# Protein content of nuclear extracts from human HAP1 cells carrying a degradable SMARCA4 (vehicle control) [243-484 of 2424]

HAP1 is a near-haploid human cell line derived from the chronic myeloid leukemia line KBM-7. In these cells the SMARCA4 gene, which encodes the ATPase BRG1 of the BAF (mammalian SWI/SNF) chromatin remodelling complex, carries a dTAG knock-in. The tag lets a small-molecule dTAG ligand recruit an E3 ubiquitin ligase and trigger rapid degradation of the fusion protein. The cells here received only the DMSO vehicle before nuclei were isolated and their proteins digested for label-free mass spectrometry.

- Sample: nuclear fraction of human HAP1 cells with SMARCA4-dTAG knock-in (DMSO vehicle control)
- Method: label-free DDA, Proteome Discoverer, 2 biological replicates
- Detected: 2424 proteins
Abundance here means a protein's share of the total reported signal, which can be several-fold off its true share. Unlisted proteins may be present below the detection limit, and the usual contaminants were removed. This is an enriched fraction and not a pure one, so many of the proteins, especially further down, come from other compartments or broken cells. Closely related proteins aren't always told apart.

| rank | gene | accession | description | amount (ppm) |
| --- | --- | --- | --- | --- |
| 243 | HMMR | O75330 | Hyaluronan mediated motility receptor | 770 |
| 244 | MCM2 | P49736 | DNA replication licensing factor MCM2 | 770 |
| 245 | SERBP1 | Q8NC51 | SERPINE1 mRNA-binding protein 1 | 760 |
| 246 | MCM5 | P33992 | DNA replication licensing factor MCM5 | 760 |
| 247 | CKAP5 | Q14008 | Cytoskeleton-associated protein 5 | 760 |
| 248 | KPNB1 | Q14974 | Importin subunit beta-1 | 750 |
| 249 | TJP1 | Q07157 | Tight junction protein 1 | 750 |
| 250 | RPLP0 | P05388 | Large ribosomal subunit protein uL10 | 750 |
| 251 | THOC1 | Q96FV9 | THO complex subunit 1 | 750 |
| 252 | BRIX1 | Q8TDN6 | Ribosome biogenesis protein BRX1 homolog | 740 |
| 253 | CENPF | P49454 | Centromere protein F | 740 |
| 254 | RPL7A | P62424 | Large ribosomal subunit protein eL8 | 740 |
| 255 | SUPT6H | Q7KZ85 | Transcription elongation factor SPT6 | 730 |
| 256 | MDN1 | Q9NU22 | Midasin | 730 |
| 257 | RPL27 | P61353 | Large ribosomal subunit protein eL27 | 730 |
| 258 | HSPA1B | P0DMV9 | Heat shock 70 kDa protein 1B | 730 |
| 259 | KIF2A | O00139 | Kinesin-like protein KIF2A | 730 |
| 260 | GLYR1 | Q49A26 | Cytokine-like nuclear factor N-PAC | 730 |
| 261 | SRRM1 | Q8IYB3 | Serine/arginine repetitive matrix protein 1 | 720 |
| 262 | RUVBL1 | Q9Y265 | RuvB-like 1 | 720 |
| 263 | SMARCA1 | P28370 | SWI/SNF-related matrix-associated actin-dependent regulator of chromatin subfamily A member 1 | 720 |
| 264 | PLRG1 | O43660 | Pleiotropic regulator 1 | 710 |
| 265 | HDGFL2 | Q7Z4V5 | Hepatoma-derived growth factor-related protein 2 | 710 |
| 266 | RPL12 | P30050 | Large ribosomal subunit protein uL11 | 700 |
| 267 | RPL3 | P39023 | Large ribosomal subunit protein uL3 | 700 |
| 268 | CHERP | Q8IWX8 | Calcium homeostasis endoplasmic reticulum protein | 700 |
| 269 | IK | Q13123 | Protein Red | 690 |
| 270 | HK1 | P19367 | Hexokinase-1 | 690 |
| 271 | SOX2 | P48431 | Transcription factor SOX-2 | 680 |
| 272 | PARP2 | Q9UGN5 | Poly [ADP-ribose] polymerase 2 | 670 |
| 273 | ATP5PO | P48047 | ATP synthase peripheral stalk subunit OSCP, mitochondrial | 650 |
| 274 | MTDH | Q86UE4 | Protein LYRIC | 650 |
| 275 | SF1 | Q15637 | Splicing factor 1 | 650 |
| 276 | RFC3 | P40938 | Replication factor C subunit 3 | 650 |
| 277 | PPP1R10 | Q96QC0 | Serine/threonine-protein phosphatase 1 regulatory subunit 10 | 640 |
| 278 | SUB1 | P53999 | Activated RNA polymerase II transcriptional coactivator p15 | 640 |
| 279 | LMO7 | Q8WWI1 | LIM domain only protein 7 | 640 |
| 280 | SNRPG | P62308 | Small nuclear ribonucleoprotein G | 640 |
| 281 | RPL23A | P62750 | Large ribosomal subunit protein uL23 | 640 |
| 282 | TRIM28 | Q13263 | Transcription intermediary factor 1-beta | 640 |
| 283 | SUPT5H | O00267 | Transcription elongation factor SPT5 | 630 |
| 284 | SYMPK | Q92797 | Symplekin | 630 |
| 285 | CSTF3 | Q12996 | Cleavage stimulation factor subunit 3 | 630 |
| 286 | SLC25A3 | Q00325 | Solute carrier family 25 member 3 | 630 |
| 287 | SHMT2 | P34897 | Serine hydroxymethyltransferase, mitochondrial | 620 |
| 288 | MAPRE1 | Q15691 | Microtubule-associated protein RP/EB family member 1 | 620 |
| 289 | POLR1E | Q9GZS1 | DNA-directed RNA polymerase I subunit RPA49 | 620 |
| 290 | SNRPA1 | P09661 | U2 small nuclear ribonucleoprotein A' | 620 |
| 291 | BRD4 | O60885 | Bromodomain-containing protein 4 | 620 |
| 292 | DDX47 | Q9H0S4 | Probable ATP-dependent RNA helicase DDX47 | 610 |
| 293 | PABPN1 | Q86U42 | Polyadenylate-binding protein 2 | 610 |
| 294 | RBM15 | Q96T37 | RNA-binding protein 15 | 600 |
| 295 | RPL7 | P18124 | Large ribosomal subunit protein uL30 | 600 |
| 296 | KIF4A | O95239 | Chromosome-associated kinesin KIF4A | 600 |
| 297 | POP1 | Q99575 | Ribonucleases P/MRP protein subunit POP1 | 600 |
| 298 | SRP9 | P49458 | Signal recognition particle 9 kDa protein | 600 |
| 299 | TPM4 | P67936 | Tropomyosin alpha-4 chain | 590 |
| 300 | RACGAP1 | Q9H0H5 | Rac GTPase-activating protein 1 | 590 |
| 301 | PLK1 | P53350 | Serine/threonine-protein kinase PLK1 | 590 |
| 302 | POLR2A | P24928 | DNA-directed RNA polymerase II subunit RPB1 | 590 |
| 303 | RBM3 | P98179 | RNA-binding protein 3 | 590 |
| 304 | CLASP1 | Q7Z460 | CLIP-associating protein 1 | 590 |
| 305 | THOC5 | Q13769 | THO complex subunit 5 | 580 |
| 306 | MCM4 | P33991 | DNA replication licensing factor MCM4 | 580 |
| 307 | RFC5 | P40937 | Replication factor C subunit 5 | 580 |
| 308 | PUF60 | Q9UHX1 | Poly(U)-binding-splicing factor PUF60 | 580 |
| 309 | CDK1 | P06493 | Cyclin-dependent kinase 1 | 580 |
| 310 | RRP9 | O43818 | U3 small nucleolar RNA-interacting protein 2 | 580 |
| 311 | SMARCC1 | Q92922 | SWI/SNF complex subunit SMARCC1 | 570 |
| 312 | IGF2BP1 | Q9NZI8 | Insulin-like growth factor 2 mRNA-binding protein 1 | 570 |
| 313 | SRSF6 | Q13247 | Serine/arginine-rich splicing factor 6 | 570 |
| 314 | DHX8 | Q14562 | ATP-dependent RNA helicase DHX8 | 570 |
| 315 | SPAG5 | Q96R06 | Sperm-associated antigen 5 | 570 |
| 316 | DDX46 | Q7L014 | Probable ATP-dependent RNA helicase DDX46 | 570 |
| 317 | AFDN | P55196 | Afadin | 570 |
| 318 | RPL10A | P62906 | Large ribosomal subunit protein uL1 | 570 |
| 319 | HMGN5 | P82970 | High mobility group nucleosome-binding domain-containing protein 5 | 570 |
| 320 | WDR33 | Q9C0J8 | pre-mRNA 3' end processing protein WDR33 | 560 |
| 321 | CDC73 | Q6P1J9 | Parafibromin | 560 |
| 322 | PRPF31 | Q8WWY3 | U4/U6 small nuclear ribonucleoprotein Prp31 | 560 |
| 323 | SAFB2 | Q14151 | Scaffold attachment factor B2 | 550 |
| 324 | FUBP3 | Q96I24 | Far upstream element-binding protein 3 | 550 |
| 325 | HNRNPF | P52597 | Heterogeneous nuclear ribonucleoprotein F | 540 |
| 326 | EIF2S2 | P20042 | Eukaryotic translation initiation factor 2 subunit 2 | 540 |
| 327 | BRD2 | P25440 | Bromodomain-containing protein 2 | 540 |
| 328 | CORO1A | P31146 | Coronin-1A | 540 |
| 329 | CHLSN | Q9BRJ6 | Protein cholesin | 540 |
| 330 | MAGOH | P61326 | Protein mago nashi homolog | 530 |
| 331 | PELP1 | Q8IZL8 | Proline-, glutamic acid- and leucine-rich protein 1 | 530 |
| 332 | TARDBP | Q13148 | TAR DNA-binding protein 43 | 530 |
| 333 | GNL3 | Q9BVP2 | Guanine nucleotide-binding protein-like 3 | 530 |
| 334 | RBM17 | Q96I25 | Splicing factor 45 | 530 |
| 335 | RBM26 | Q5T8P6 | RNA-binding protein 26 | 530 |
| 336 | DDX50 | Q9BQ39 | ATP-dependent RNA helicase DDX50 | 520 |
| 337 | ATP5F1C | P36542 | ATP synthase F(1) complex subunit gamma, mitochondrial | 520 |
| 338 | ATP5PD | O75947 | ATP synthase peripheral stalk subunit d, mitochondrial | 520 |
| 339 | PLEC | Q15149 | Plectin | 520 |
| 340 | HSPA5 | P11021 | Endoplasmic reticulum chaperone BiP | 520 |
| 341 | ACTL6A | O96019 | Actin-like protein 6A | 520 |
| 342 | SRSF5 | Q13243 | Serine/arginine-rich splicing factor 5 | 510 |
| 343 | SRBD1 | Q8N5C6 | S1 RNA-binding domain-containing protein 1 | 510 |
| 344 | DAZAP1 | Q96EP5 | DAZ-associated protein 1 | 510 |
| 345 | MPRIP | Q6WCQ1 | Myosin phosphatase Rho-interacting protein | 510 |
| 346 | EIF4A1 | P60842 | Eukaryotic initiation factor 4A-I | 510 |
| 347 | KHSRP | Q92945 | Far upstream element-binding protein 2 | 510 |
| 348 | CSTF1 | Q05048 | Cleavage stimulation factor subunit 1 | 510 |
| 349 | SRP14 | P37108 | Signal recognition particle 14 kDa protein | 500 |
| 350 | BCAS2 | O75934 | Pre-mRNA-splicing factor SPF27 | 500 |
| 351 | ZC3H11A | O75152 | Zinc finger CCCH domain-containing protein 11A | 500 |
| 352 | U2AF1 | Q01081 | Splicing factor U2AF 35 kDa subunit | 500 |
| 353 | LRRC59 | Q96AG4 | Leucine-rich repeat-containing protein 59 | 500 |
| 354 | NOC2L | Q9Y3T9 | Nucleolar complex protein 2 homolog | 490 |
| 355 | RBBP4 | Q09028 | Histone-binding protein RBBP4 | 490 |
| 356 | PLEKHA5 | Q9HAU0 | Pleckstrin homology domain-containing family A member 5 | 490 |
| 357 | RAI14 | Q9P0K7 | Ankycorbin | 490 |
| 358 | BAZ1A | Q9NRL2 | Bromodomain adjacent to zinc finger domain protein 1A | 480 |
| 359 | HMGN1 | P05114 | Non-histone chromosomal protein HMG-14 | 480 |
| 360 | PURB | Q96QR8 | Transcriptional regulator protein Pur-beta | 480 |
| 361 | CPSF2 | Q9P2I0 | Cleavage and polyadenylation specificity factor subunit 2 | 480 |
| 362 | HADHB | P55084 | Trifunctional enzyme subunit beta, mitochondrial | 470 |
| 363 | PCBP1 | Q15365 | Poly(rC)-binding protein 1 | 470 |
| 364 | CTTN | Q14247 | Src substrate cortactin | 470 |
| 365 | CHD4 | Q14839 | Chromodomain-helicase-DNA-binding protein 4 | 470 |
| 366 | RPS3 | P23396 | Small ribosomal subunit protein uS3 | 470 |
| 367 | LAS1L | Q9Y4W2 | Ribosomal biogenesis protein LAS1L | 470 |
| 368 | RPL13 | P26373 | Large ribosomal subunit protein eL13 | 470 |
| 369 | USP7 | Q93009 | Ubiquitin carboxyl-terminal hydrolase 7 | 460 |
| 370 | ALDH18A1 | P54886 | Delta-1-pyrroline-5-carboxylate synthase | 460 |
| 371 | TPM3 | P06753 | Tropomyosin alpha-3 chain | 460 |
| 372 | PA2G4 | Q9UQ80 | Proliferation-associated protein 2G4 | 460 |
| 373 | NHP2 | Q9NX24 | H/ACA ribonucleoprotein complex subunit 2 | 450 |
| 374 | PPP1R12A | O14974 | Protein phosphatase 1 regulatory subunit 12A | 450 |
| 375 | FIP1L1 | Q6UN15 | Pre-mRNA 3'-end-processing factor FIP1 | 450 |
| 376 | GAR1 | Q9NY12 | H/ACA ribonucleoprotein complex subunit 1 | 450 |
| 377 | PRC1 | O43663 | Protein regulator of cytokinesis 1 | 450 |
| 378 | RPL8 | P62917 | Large ribosomal subunit protein uL2 | 450 |
| 379 | CTR9 | Q6PD62 | RNA polymerase-associated protein CTR9 homolog | 450 |
| 380 | HEATR1 | Q9H583 | HEAT repeat-containing protein 1 | 450 |
| 381 | DDX42 | Q86XP3 | ATP-dependent RNA helicase DDX42 | 450 |
| 382 | RPL38 | P63173 | Large ribosomal subunit protein eL38 | 440 |
| 383 | ATP5PB | P24539 | ATP synthase peripheral stalk subunit b, mitochondrial | 440 |
| 384 | ZC3H18 | Q86VM9 | Zinc finger CCCH domain-containing protein 18 | 440 |
| 385 | RPS4X | P62701 | Small ribosomal subunit protein eS4, X isoform | 440 |
| 386 | WDR18 | Q9BV38 | WD repeat-containing protein 18 | 440 |
| 387 | WBP11 | Q9Y2W2 | WW domain-binding protein 11 | 440 |
| 388 | NNT | Q13423 | NAD(P) transhydrogenase, mitochondrial | 440 |
| 389 | RPL18 | Q07020 | Large ribosomal subunit protein eL18 | 440 |
| 390 | SCAF11 | Q99590 | Protein SCAF11 | 430 |
| 391 | WDR1 | O75083 | WD repeat-containing protein 1 | 430 |
| 392 | SPTBN2 | O15020 | Spectrin beta chain, non-erythrocytic 2 | 430 |
| 393 | PLS3 | P13797 | Plastin-3 | 430 |
| 394 | DIDO1 | Q9BTC0 | Death-inducer obliterator 1 | 430 |
| 395 | PABPC1 | P11940 | Polyadenylate-binding protein 1 | 430 |
| 396 | CSTF2 | P33240 | Cleavage stimulation factor subunit 2 | 430 |
| 397 | NOL6 | Q9H6R4 | Nucleolar protein 6 | 420 |
| 398 | RRP7A | Q9Y3A4 | Ribosomal RNA-processing protein 7 homolog A | 420 |
| 399 | NCOA5 | Q9HCD5 | Nuclear receptor coactivator 5 | 420 |
| 400 | CKAP4 | Q07065 | Cytoskeleton-associated protein 4 | 420 |
| 401 | EXOSC8 | Q96B26 | Exosome complex component RRP43 | 420 |
| 402 | SMARCE1 | Q969G3 | SWI/SNF-related matrix-associated actin-dependent regulator of chromatin subfamily E member 1 | 420 |
| 403 | HELLS | Q9NRZ9 | Lymphoid-specific helicase | 410 |
| 404 | POLR1G | O15446 | DNA-directed RNA polymerase I subunit RPA34 | 410 |
| 405 | RECQL | P46063 | ATP-dependent DNA helicase Q1 | 410 |
| 406 | RPL6 | Q02878 | Large ribosomal subunit protein eL6 | 410 |
| 407 | RAVER1 | Q8IY67 | Ribonucleoprotein PTB-binding 1 | 410 |
| 408 | BRD3 | Q15059 | Bromodomain-containing protein 3 | 410 |
| 409 | HNRNPH2 | P55795 | Heterogeneous nuclear ribonucleoprotein H2 | 410 |
| 410 | SNRPE | P62304 | Small nuclear ribonucleoprotein E | 410 |
| 411 | RPL11 | P62913 | Large ribosomal subunit protein uL5 | 400 |
| 412 | CTNNBL1 | Q8WYA6 | Beta-catenin-like protein 1 | 400 |
| 413 | RPL30 | P62888 | Large ribosomal subunit protein eL30 | 400 |
| 414 | DHX30 | Q7L2E3 | ATP-dependent RNA helicase DHX30 | 400 |
| 415 | KIFC1 | Q9BW19 | Kinesin-like protein KIFC1 | 400 |
| 416 | RPN1 | P04843 | Dolichyl-diphosphooligosaccharide--protein glycosyltransferase subunit 1 | 400 |
| 417 | CFL1 | P23528 | Cofilin-1 | 400 |
| 418 | GTF3C1 | Q12789 | General transcription factor 3C polypeptide 1 | 400 |
| 419 | LIMA1 | Q9UHB6 | LIM domain and actin-binding protein 1 | 390 |
| 420 | PYCR1 | P32322 | Pyrroline-5-carboxylate reductase 1, mitochondrial | 390 |
| 421 | DDX41 | Q9UJV9 | Probable ATP-dependent RNA helicase DDX41 | 390 |
| 422 | XRCC1 | P18887 | DNA repair protein XRCC1 | 380 |
| 423 | UHRF1 | Q96T88 | E3 ubiquitin-protein ligase UHRF1 | 380 |
| 424 | KDM2A | Q9Y2K7 | Lysine-specific demethylase 2A | 380 |
| 425 | RBM8A | Q9Y5S9 | RNA-binding protein 8A | 380 |
| 426 | MRE11 | P49959 | Double-strand break repair protein MRE11 | 380 |
| 427 | SNRPB2 | P08579 | U2 small nuclear ribonucleoprotein B'' | 380 |
| 428 | RPL22 | P35268 | Large ribosomal subunit protein eL22 | 380 |
| 429 | CTCF | P49711 | Transcriptional repressor CTCF | 380 |
| 430 | RPA1 | P27694 | Replication protein A 70 kDa DNA-binding subunit | 380 |
| 431 | CSNK2A1 | P68400 | Casein kinase II subunit alpha | 370 |
| 432 | PRP4K | Q13523 | Serine/threonine-protein kinase PRP4 homolog | 370 |
| 433 | RBM28 | Q9NW13 | RNA-binding protein 28 | 370 |
| 434 | ABCF1 | Q8NE71 | ATP-binding cassette sub-family F member 1 | 370 |
| 435 | RPS14 | P62263 | Small ribosomal subunit protein uS11 | 370 |
| 436 | GNG5 | P63218 | Guanine nucleotide-binding protein G(I)/G(S)/G(O) subunit gamma-5 | 370 |
| 437 | SCML2 | Q9UQR0 | Sex comb on midleg-like protein 2 | 370 |
| 438 | CCAR2 | Q8N163 | Cell cycle and apoptosis regulator protein 2 | 370 |
| 439 | CHTOP | Q9Y3Y2 | Chromatin target of PRMT1 protein | 370 |
| 440 | RPS2 | P15880 | Small ribosomal subunit protein uS5 | 370 |
| 441 | STRBP | Q96SI9 | Spermatid perinuclear RNA-binding protein | 370 |
| 442 | INTS3 | Q68E01 | Integrator complex subunit 3 | 370 |
| 443 | KIF23 | Q02241 | Kinesin-like protein KIF23 | 370 |
| 444 | RPS6 | P62753 | Small ribosomal subunit protein eS6 | 360 |
| 445 | URB2 | Q14146 | Unhealthy ribosome biogenesis protein 2 homolog | 360 |
| 446 | GLG1 | Q92896 | Golgi apparatus protein 1 | 360 |
| 447 | YWHAE | P62258 | 14-3-3 protein epsilon | 360 |
| 448 | ATP2A2 | P16615 | Sarcoplasmic/endoplasmic reticulum calcium ATPase 2 | 360 |
| 449 | SLIRP | Q9GZT3 | SRA stem-loop-interacting RNA-binding protein, mitochondrial | 360 |
| 450 | BPTF | Q12830 | Nucleosome-remodeling factor subunit BPTF | 360 |
| 451 | FSCN1 | Q16658 | Fascin | 360 |
| 452 | DLST | P36957 | Dihydrolipoyllysine-residue succinyltransferase component of 2-oxoglutarate dehydrogenase complex, mitochondrial | 350 |
| 453 | KDM1A | O60341 | Lysine-specific histone demethylase 1A | 350 |
| 454 | RBBP6 | Q7Z6E9 | E3 ubiquitin-protein ligase RBBP6 | 350 |
| 455 | CELF1 | Q92879 | CUGBP Elav-like family member 1 | 350 |
| 456 | RPS7 | P62081 | Small ribosomal subunit protein eS7 | 350 |
| 457 | NCBP1 | Q09161 | Nuclear cap-binding protein subunit 1 | 350 |
| 458 | RPL15 | P61313 | Large ribosomal subunit protein eL15 | 350 |
| 459 | EXOSC2 | Q13868 | Exosome complex component RRP4 | 350 |
| 460 | RPL18A | Q02543 | Large ribosomal subunit protein eL20 | 350 |
| 461 | URB1 | O60287 | Nucleolar pre-ribosomal-associated protein 1 | 350 |
| 462 | THOC3 | Q96J01 | THO complex subunit 3 | 350 |
| 463 | ARGLU1 | Q9NWB6 | Arginine and glutamate-rich protein 1 | 350 |
| 464 | RRS1 | Q15050 | Ribosome biogenesis regulatory protein homolog | 340 |
| 465 | H2BC18 | Q5QNW6 | Histone H2B type 2-F | 340 |
| 466 | RRBP1 | Q9P2E9 | Ribosome-binding protein 1 | 340 |
| 467 | HSP90AB1 | P08238 | Heat shock protein HSP 90-beta | 340 |
| 468 | HSP90AA1 | P07900 | Heat shock protein HSP 90-alpha | 340 |
| 469 | RPL17 | P18621 | Large ribosomal subunit protein uL22 | 340 |
| 470 | TIMM13 | Q9Y5L4 | Mitochondrial import inner membrane translocase subunit Tim13 | 340 |
| 471 | TP53 | P04637 | Cellular tumor antigen p53 | 340 |
| 472 | SSBP1 | Q04837 | Single-stranded DNA-binding protein, mitochondrial | 340 |
| 473 | AQR | O60306 | RNA helicase aquarius | 340 |
| 474 | SNW1 | Q13573 | SNW domain-containing protein 1 | 340 |
| 475 | DCTN1 | Q14203 | Dynactin subunit 1 | 340 |
| 476 | NPM3 | O75607 | Nucleoplasmin-3 | 340 |
| 477 | SF3A2 | Q15428 | Splicing factor 3A subunit 2 | 340 |
| 478 | DCLK1 | O15075 | Serine/threonine-protein kinase DCLK1 | 340 |
| 479 | QKI | Q96PU8 | KH domain-containing RNA-binding protein QKI | 340 |
| 480 | RPL35A | P18077 | Large ribosomal subunit protein eL33 | 340 |
| 481 | CPSF3 | Q9UKF6 | Cleavage and polyadenylation specificity factor subunit 3 | 340 |
| 482 | PDHB | P11177 | Pyruvate dehydrogenase E1 component subunit beta, mitochondrial | 330 |
| 483 | NIP7 | Q9Y221 | 60S ribosome subunit biogenesis protein NIP7 homolog | 330 |
| 484 | CHD3 | Q12873 | Chromodomain-helicase-DNA-binding protein 3 | 330 |